OPG034 (Protein OPG034), Vaccinia virus

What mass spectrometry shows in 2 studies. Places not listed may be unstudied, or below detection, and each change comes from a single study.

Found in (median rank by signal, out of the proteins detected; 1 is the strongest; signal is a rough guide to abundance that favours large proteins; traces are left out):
HFFF-TERT fibroblasts (Homo sapiens with Vaccinia virus): rank 4000 of 7200 (1 study)

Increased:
human HFFF-TERT fibroblasts | vaccinia virus 4 h vs 18 h mock | 6x (n=3)
human HFFF-TERT fibroblasts | vaccinia virus 6 h vs 18 h mock | 10x (n=3)
human HFFF-TERT fibroblasts | vaccinia virus 8 h vs 18 h mock | 14x (n=3)
human HFFF-TERT fibroblasts | vaccinia virus 12 h vs 18 h mock | 14x (n=3); this study has 3 more such comparisons
human PANC-1 pancreatic carcinoma cells | vvDD-IL15 vaccinia virus infection vs mock | 5.6x (n=4)
human PANC-1 pancreatic carcinoma cells | vvDD-IL2 vaccinia virus infection vs mock | 4.2x (n=4)